Protein kinase C beta type (Prkcb), Mus musculus [P68404]

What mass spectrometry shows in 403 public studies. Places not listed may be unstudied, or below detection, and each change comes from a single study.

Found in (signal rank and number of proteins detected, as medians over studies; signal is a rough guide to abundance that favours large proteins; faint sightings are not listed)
mast cells [rank 250 of 6600 (1 study)]
cerebral microvessels [rank 160 of 2300 (1 study)]
corpus callosum [rank 250 of 5100 (2 studies, 190 to 300)]
striatum [rank 280 of 4700 (11 studies, middle half 220 to 450)]
prefrontal cortex [rank 330 of 5600 (4 studies, 220 to 360)]
B cells [rank 350 of 6000 (3 studies, 230 to 510)]
thalamus [rank 350 of 5200 (2 studies, 240 to 460)]
cerebral cortex [rank 340 of 4400 (16 studies, middle half 270 to 790)]
hippocampal graft (Homo sapiens with Mus musculus) [rank 460 of 7600 (1 study)]
frontal cortex [rank 360 of 4200 (3 studies, 310 to 560)]
brain [rank 380 of 4400 (46 studies, middle half 260 to 620)]
hippocampus [rank 370 of 4100 (46 studies, middle half 250 to 460)]
ventral tegmental area [rank 350 of 3200 (1 study)]
cortex [rank 310 of 2500 (5 studies, 57 to 2400)]
medial prefrontal cortex [rank 310 of 2400 (1 study)]
spleen B cells [rank 500 of 5900 (2 studies, 450 to 540)]
peritoneal mast cells [rank 490 of 4700 (1 study)]
caudate putamen [rank 280 of 1500 (1 study)]
activated B cells [rank 660 of 7800 (2 studies, 390 to 930)]
motor cortex [rank 340 of 2100 (1 study)]
nucleus accumbens [rank 320 of 1700 (4 studies, 210 to 560)]
mixed forebrain culture [rank 460 of 3300 (1 study)]
primary neurons [rank 840 of 9200 (1 study)]
marginal zone B cells [rank 650 of 4900 (1 study)]
splenic marginal zone B cells [rank 650 of 4900 (1 study)]
hippocampal CA pyramidal cell layer [rank 580 of 3800 (1 study)]
lung neutrophils [rank 630 of 4000 (2 studies, 620 to 640)]
cortico-hippocampal neurons [rank 630 of 3800 (1 study)]
bone marrow neutrophils [rank 690 of 4000 (3 studies, 500 to 1200)]
spleen [rank 920 of 6300 (12 studies, middle half 520 to 1900)]
peritoneal exudate cells [rank 800 of 4700 (1 study)]
ventral mesencephalon [rank 450 of 1500 (1 study)]
neural retina [rank 940 of 6200 (2 studies, 660 to 1200)]
dentate gyrus [rank 740 of 3800 (2 studies, 670 to 810)]
forebrain excitatory neurons [rank 850 of 4700 (1 study)]
dorsal root ganglion [rank 1100 of 7900 (3 studies, 1000 to 2700)]
forebrain [rank 880 of 4700 (2 studies, 380 to 1400)]
microglia [rank 1000 of 6000 (9 studies, middle half 910 to 1200)]
sciatic nerve [rank 1100 of 6700 (4 studies, 710 to 2000)]
cerebellum [rank 820 of 3600 (11 studies, middle half 690 to 1000)]
brainstem [rank 960 of 5000 (2 studies, 800 to 1100)]
splenic red pulp macrophages [rank 1100 of 6400 (1 study)]
Purkinje cells [rank 700 of 2600 (1 study)]
bone marrow pro/pre-B cells [rank 910 of 4200 (1 study)]
medial forebrain bundle [rank 540 of 1500 (1 study)]
dendritic cells [rank 330 of 560 (1 study)]
olfactory bulb [rank 890 of 3600 (3 studies, 460 to 1300)]
blood myeloid cells [rank 1200 of 6000 (1 study)]
thymus [rank 1300 of 7800 (3 studies, 660 to 1400)]
naive CD8+ T cells [rank 1100 of 4700 (2 studies, 920 to 1200)]
hypothalamus [rank 980 of 3900 (9 studies, middle half 800 to 1100)]
midbrain [rank 1100 of 5100 (1 study)]
hippocampal neurons [rank 1400 of 7300 (2 studies, 1100 to 1700)]
spleen T cells [rank 940 of 3300 (1 study)]
naive CD4+ T cells [rank 1000 of 3800 (3 studies, 590 to 1200)]
T cells [rank 1200 of 5100 (4 studies, 440 to 4400)]
hippocampal slice culture [rank 740 of 1800 (1 study)]
cultured hippocampal neurons [rank 1200 of 4400 (1 study)]
cultured microglia [rank 1500 of 7000 (1 study)]
retina [rank 1300 of 4400 (13 studies, middle half 1000 to 1600)]
spinal cord stem cell cultures [rank 1400 of 4900 (1 study)]
spinal cord [rank 1100 of 3300 (5 studies, 920 to 1700)]
cortical neurons [rank 1400 of 4900 (7 studies, 710 to 2900)]
bone marrow-derived dendritic cells (Mus musculus with Murine coronavirus) [rank 1000 of 2600 (1 study)]
bone marrow-derived dendritic cells [rank 1100 of 2900 (2 studies, 920 to 1300)]
bone marrow-derived macrophages [rank 1700 of 6100 (9 studies, middle half 1500 to 2300)]
spinal cord neural stem cells [rank 1600 of 5400 (1 study)]
preosteoclasts [rank 1600 of 5600 (1 study)]
CD4+ T cells [rank 1900 of 7100 (7 studies, 940 to 3600)]
pancreatic islets [rank 1700 of 5700 (6 studies, 950 to 2400)]
lymph node T cells [rank 2000 of 7000 (1 study)]
Th2 cells [rank 2000 of 7200 (2 studies, 1400 to 2700)]
peritoneal macrophages [rank 2000 of 6800 (1 study)]
activated CD4+ T cells [rank 1700 of 4600 (2 studies)]
natural killer cells [rank 1700 of 4600 (2 studies, 800 to 2600)]
dorsal root ganglion macrophages [rank 1100 of 1900 (1 study)]
calvaria [rank 1800 of 4600 (1 study)]
Hoxb8-derived macrophages [rank 1900 of 5100 (2 studies, 1200 to 2500)]
dentate gyrus granule cell layer [rank 1600 of 3700 (1 study)]
gonadal adipose tissue [rank 2100 of 6400 (1 study)]
cortical GFP-negative cells [rank 1700 of 3900 (2 studies)]
gonadal white adipocytes [rank 2400 of 7600 (1 study)]
synovial fluid [rank 1200 of 2000 (1 study)]
Hoxb8-derived neutrophils [rank 1700 of 3900 (1 study)]
bone marrow [rank 2400 of 7600 (2 studies, 2000 to 2900)]
liver sinusoidal endothelial cells [rank 2400 of 6500 (1 study)]
jejunum [rank 2600 of 7600 (2 studies, 2000 to 3200)]
T-cell blasts [rank 1900 of 4100 (1 study)]
MutuDC cells [rank 2400 of 6400 (1 study)]
small intestine [rank 2500 of 6900 (1 study)]
forearm bone [rank 2400 of 6400 (1 study)]
liver endothelial cells [rank 2000 of 4100 (1 study)]
lineage-negative bone marrow cells [rank 2000 of 4000 (1 study)]
colon [rank 2600 of 6800 (4 studies, 2000 to 5800)]
Paneth cells (Mus musculus with Salmonella enterica) [rank 2200 of 4600 (1 study)]
bone marrow-derived macrophages (Mus musculus with Mycobacterium avium) [rank 1500 of 2100 (1 study)]
astrocytes [rank 2600 of 6800 (2 studies, 2500 to 2800)]
brain endothelial cells [rank 2300 of 4900 (4 studies, 2000 to 3100)]
lung tumor [rank 2200 of 4400 (1 study)]
kidney glomerulus [rank 3100 of 8800 (1 study)]
pelvis [rank 2600 of 6100 (1 study)]
colon (Mus musculus with Citrobacter rodentium) [rank 2300 of 4700 (1 study)]
Paneth cells [rank 2300 of 4600 (1 study)]
spinal cord macrophages [rank 3100 of 8400 (1 study)]
intestinal crypts [rank 2200 of 4100 (1 study)]
CD8+ T cells [rank 2800 of 6700 (10 studies, middle half 1400 to 3500)]
femur [rank 2800 of 6200 (1 study)]
stomach [rank 3100 of 7700 (3 studies, 3000 to 3400)]
lung [rank 2900 of 6800 (10 studies, middle half 2500 to 3500)]
circle of Willis [rank 2300 of 4000 (1 study)]
NIH-3T3 cells [rank 2800 of 5700 (3 studies, 2400 to 3100)]
small intestine epithelium [rank 2700 of 4900 (1 study)]
embryonic fibroblasts [rank 3200 of 6800 (5 studies, 2700 to 4600)]
neuroblastoma tumor [rank 3500 of 8200 (2 studies, 3400 to 3600)]
adipose tissue [rank 3200 of 6500 (1 study)]
inhibitory forebrain neurons [rank 2400 of 3800 (1 study)]
cortical neurons (Mus musculus with West Nile virus) [rank 2800 of 4800 (1 study)]
lung adenocarcinoma cells [rank 3000 of 5500 (1 study)]
blood basophils [rank 2500 of 3700 (1 study)]
large intestine [rank 3500 of 7300 (1 study)]
J774A.1 cells [rank 3200 of 5900 (1 study)]
tendon [rank 2500 of 3600 (1 study)]
Hepa 1-6 cells [rank 3800 of 7800 (1 study)]
diaphragm [rank 3400 of 6100 (1 study)]
liver [rank 3600 of 6600 (10 studies, middle half 3200 to 4400)]
activated splenocytes [rank 3200 of 5000 (1 study)]
glomeruli [rank 4400 of 9700 (1 study)]
muscle stem cells [rank 3700 of 6900 (1 study)]
visceral adipose tissue [rank 4200 of 8700 (1 study)]
Th17 cells [rank 3500 of 6000 (1 study)]
ovary [rank 3500 of 5900 (1 study)]
subcutaneous white adipose tissue [rank 3600 of 6100 (3 studies, 2200 to 4000)]
mIMCD3 cells [rank 3500 of 5400 (1 study)]
subcutaneous adipose tissue [rank 4400 of 8700 (1 study)]
kidney [rank 4000 of 6800 (3 studies, 3900 to 4800)]
heart [rank 3700 of 5700 (4 studies, 870 to 4100)]
intestinal epithelial cells [rank 4200 of 7300 (1 study)]
intestine [rank 4400 of 7800 (2 studies, 3900 to 5000)]
epididymal white adipose tissue [rank 3900 of 6100 (2 studies, 2800 to 5000)]
testis [rank 4500 of 7800 (2 studies, 4000 to 5000)]
tenocytes [rank 4100 of 6200 (1 study)]
cytotoxic T cells [rank 4200 of 6600 (1 study)]
bone marrow inflammatory monocytes [rank 4300 of 6700 (1 study)]
pancreas [rank 4800 of 7900 (1 study)]
cortical astrocytes [rank 4400 of 6500 (1 study)]
skeletal muscle [rank 4600 of 6500 (3 studies, 1900 to 4700)]
brown adipose tissue [rank 4700 of 7000 (2 studies, 4200 to 5300)]
MIN6 cells [rank 5200 of 8300 (1 study)]
IMG microglial cells [rank 5200 of 7700 (2 studies, 4900 to 5500)]

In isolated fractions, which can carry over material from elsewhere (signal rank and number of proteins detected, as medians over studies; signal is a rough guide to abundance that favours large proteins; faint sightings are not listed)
brain, myelin [rank 23 of 1100 (2 studies, 22 to 24)]
cerebral cortex, synaptoneurosomes [rank 160 of 8600 (1 study)]
cerebral cortex, cytosol [rank 160 of 8200 (1 study)]
hippocampus, cytosol [rank 190 of 7800 (1 study)]
bone marrow-derived dendritic cells, phagosomes [rank 130 of 2300 (1 study)]
cerebral cortex, synaptosomes [rank 220 of 6400 (2 studies, 140 to 300)]
brain, extracellular vesicles [rank 130 of 1700 (4 studies, 45 to 270)]
brain, synaptic vesicles [rank 200 of 3100 (1 study)]
brain, synaptoneurosomes [rank 250 of 4300 (1 study)]
striatum, extracellular vesicles [rank 110 of 790 (1 study)]
hippocampus, autophagic vesicles [rank 180 of 1800 (1 study)]
hippocampus, synaptosomes [rank 290 of 4800 (5 studies, 120 to 460)]
brain, synaptosomes [rank 190 of 1800 (1 study)]
striatum, crude synaptosomes [rank 130 of 830 (1 study)]
striatum, synaptosomes [rank 410 of 7800 (1 study)]
T cells, extracellular vesicles [rank 130 of 620 (1 study)]
hippocampus, soluble fraction [rank 210 of 1500 (1 study)]
striatum, synaptic membranes [rank 320 of 2700 (2 studies, 280 to 360)]
synaptosomes [rank 320 of 2300 (2 studies, 290 to 340)]
striatum synaptosomes, synaptosomes [rank 350 of 2500 (1 study)]
hippocampus, FACS-sorted mossy fiber synaptosomes [rank 360 of 2400 (1 study)]
brain, membranes [rank 470 of 3900 (3 studies, 380 to 630)]
spinal cord, insoluble fraction [rank 490 of 3800 (1 study)]
inferior colliculus, synaptosome-enriched P2 fraction [rank 550 of 4700 (1 study)]
spleen, integral membranes [rank 440 of 2200 (1 study)]
cerebral cortex, synaptic membranes [rank 320 of 1100 (1 study)]
bone marrow-derived macrophages, phagosomes [rank 450 of 2100 (1 study)]
brain and spinal cord, myelin [rank 670 of 4400 (1 study)]
cerebral cortex, synaptic fraction [rank 430 of 1700 (1 study)]
brain microvessels, microvascular fragments [rank 1100 of 9100 (1 study)]
frontal cortex, synaptosomes [rank 590 of 2800 (1 study)]
brain, mitochondria [rank 600 of 2700 (2 studies, 420 to 780)]
hippocampus, synaptic membranes [rank 630 of 2900 (1 study)]
retina, membranes [rank 780 of 4200 (1 study)]
cortical neuron neurites, neurites [rank 840 of 4500 (1 study)]
hippocampus, P2 membrane fraction [rank 670 of 2900 (1 study)]
forebrain, integral membranes [rank 550 of 1900 (1 study)]
MH-S cells, extracellular vesicles [rank 870 of 4300 (1 study)]
prefrontal cortex, synaptic membranes [rank 780 of 3100 (1 study)]
cerebellum, synaptic membranes [rank 850 of 3000 (1 study)]
cortical neuron soma, soma [rank 1300 of 5800 (1 study)]
bone marrow neutrophils, neutrophil extracellular traps [rank 1200 of 4600 (1 study)]

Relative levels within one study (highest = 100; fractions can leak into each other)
brain 100, liver 9, kidney 8
spleen 100, thymus 54, lung 35
microglia 100, cultured microglia 94, BV-2 cells 1
brain 100, liver 14, kidney 13
brain 100, lung 26, gonadal adipose tissue 26, subcutaneous white adipose tissue 26, down to kidney 5
sciatic nerve 100, dorsal spinal cord 93, dorsal root ganglion 70, paw skin 11
fractions of 4T1 cells: large extracellular vesicles 100, small extracellular vesicles 36

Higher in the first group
cytoplasmic fraction of bone marrow cells from INR leukemic mice co-cultured with bone marrow endothelial cells | Compound 27 Elovl1 inhibitor (5 days) vs vehicle | 3.3-fold (n=3)
membrane fraction of bone marrow cells from INR leukemic mice co-cultured with bone marrow endothelial cells | Compound 27 Elovl1 inhibitor (7 days) vs vehicle | 3.3-fold (n=3)
brain of C57BL/6J mice | 4 weeks vs 1 week of age | 2.1-fold (n=9)
medium conditioned for 24 h by gonadal white adipose tissue adipocytes from high-fat-diet-fed mice | medium from Atg7 knockout adipocytes vs medium from wild type adipocytes, both on high-fat diet | 2-fold (n=4)
neutrophils differentiated from mouse Hoxb8 cells for 4 days vs mouse Hoxb8 cell-derived progenitors, before differentiation | day 4 neutrophils vs day 0 progenitors, control cells | 3.5-fold (n=3)
mouse macrophages in culture | Neisseria OMVs (50 µg/mL, 24 h) vs PBS | 3.4-fold (n=3)
allograft tumors of mouse melanoma cells grown in C57BL/6 mice | Ndufs4 knockout vs non-targeting control | 1.8-fold (n=4)
neocortex lysate of CD-1 mice | E15.5 vs E14 | 3.1-fold (n=3)
neocortex lysate of CD-1 mice | P0 vs E17 | 4.4-fold (n=3)
back skin of adult mice | imiquimod with vehicle gel vs vehicle gel only | 1.9-fold (n=6)
spleen of C57BL/6J mice | 4 weeks vs 1 week of age | 3.4-fold (n=10)

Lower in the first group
primary B cells from mouse lymph nodes, activated in culture | LPS + IL-4 stimulation vs naive | 3.8-fold (n=3)
primary B cells from mouse lymph nodes | activated vs naive | 2-fold (n=3)
CD19+ B cells sorted from lymph nodes of adult C57BL/6 mice | LPS and IL-4 (24 h) vs naive | 2.2-fold (n=3)
B cells purified from lymph nodes of adult C57BL/6 mice | anti-CD40 + IL-4 (40 h) vs naive | 3.1-fold (n=3)
B cells purified from lymph nodes of adult C57BL/6 mice | anti-IgM (40 h) vs naive | 1.7-fold (n=3)
B cells purified from lymph nodes of adult C57BL/6 mice | anti-IgM + anti-CD40 (40 h) vs naive | 2.2-fold (n=3)
B cells purified from lymph nodes of adult C57BL/6 mice | anti-IgM + anti-CD40 + IL-4 (40 h) vs naive | 3.2-fold (n=3)
B cells purified from lymph nodes of adult C57BL/6 mice | anti-IgM + IL-4 (40 h) vs naive | 3.2-fold (n=3)
FACS-sorted blood progenitor cells from mice | GATA-2 -77 enhancer mutant vs wild type | 4.8-fold (n=3)
mouse C3H10T1/2 cells | Acly shRNA knockdown vs control | 1.7-fold (n=3)
primary CD4+ T cells from mice transduced with an empty vector | CD3/CD28 activation for 24 h vs non-stimulated, empty vector | 1.6-fold (n=4)
primary CD4+ T cells from mice transduced with an empty vector | CD3/CD28 activation for 48 h vs non-stimulated, empty vector | 2.5-fold (n=4)
CD8+ T cells from wild-type mice | CD3/CD28 stimulation for 48 h vs not stimulated, Foxk1 knockout | 3.2-fold (n=4)
leukemia stem cell-enriched GFP+Kit+ bone marrow cells from mice transplanted with LSK cells transduced with an oncogene | AML1-ETO-driven vs MLL-AF9-driven leukemia | 2-fold (n=4)
liver of female Lal-/- (lysosomal acid lipase-deficient) mice | lanifibranor (30 mg/kg, 21 days) vs vehicle | 1.9-fold (n=4)
pancreatic islets of female mice | beta-cell Vps41 knockout vs floxed control | 1.6-fold (n=3)
sorted male germ cells from mouse testis | zygotene vs leptotene spermatocytes | 2.3-fold (n=3)
flow-sorted splenic CD4+ T cells from Plasmodium chabaudi-infected mice at day 6 of infection | activated (CD11a-positive) vs control (CD11a-negative) CD4+ T cells, in P2rx7 knockout mice | 1.7-fold (n=3)
striatum of mice | R6/2 vs non-carrier, both with astrocyte-targeted ZFP | 3.3-fold (n=3)
subcutaneous white adipose tissue of male C57BL/6J mice | cold (5 °C) vs thermoneutral (30 °C), 3 weeks | 1.7-fold (n=5)

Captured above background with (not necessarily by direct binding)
streptavidin pull-downs of biotinylated proteins from isolated cortical blood vessels of adult mice with astrocyte-specific AAV expression | astrocyte TurboID endfoot pull-down vs tdTomato control pull-down, both PBS-injected | 2.9-fold (n=3)
streptavidin pull-downs of biotinylated proteins from isolated cortical blood vessels of adult mice with astrocyte-specific AAV expression | astrocyte TurboID endfoot pull-down vs tdTomato control pull-down, both LPS-injected | 3.9-fold (n=3)

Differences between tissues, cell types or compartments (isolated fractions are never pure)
Mus musculus | brain capillary fraction vs whole brain lysate | 2.7-fold lower (n=4)
Mus musculus | isolated brain endothelial cells vs full brain tissue | 3-fold lower (n=4)
Mus musculus | cerebellum vs frontal cortex | 1.7-fold lower (n=8)
Mus musculus | cTECs vs mTECs | 1.7-fold higher (n=3)
Mus musculus | dentate gyrus granule cells vs CA pyramidal cells | 3.7-fold lower (n=2)
Mus musculus | distal vs proximal colon epithelium | 1.9-fold higher (n=4)
Mus musculus | kidney vs brain | 13-fold lower (n=2)
Mus musculus | kidney vs brain | 7.9-fold lower (n=2)
Mus musculus | liver vs brain | 11-fold lower (n=2)
Mus musculus | liver vs brain | 7.2-fold lower (n=2)
Mus musculus | lung vs kidney | quantified only in lung (n=3)
Mus musculus | sorted mast cells vs total peritoneal exudate cells | 2-fold higher (n=6)
Mus musculus T-cell blasts | TIS vs parental cell lysate | 3-fold higher (n=3)
Mus musculus T-cell blasts | TIS vs parental cell lysate | 2.6-fold higher (n=3)
Mus musculus T-cell blasts | exosomes vs parental cell lysate | 2.9-fold higher (n=3)
Mus musculus | thymus vs spleen | 2.1-fold lower (n=3)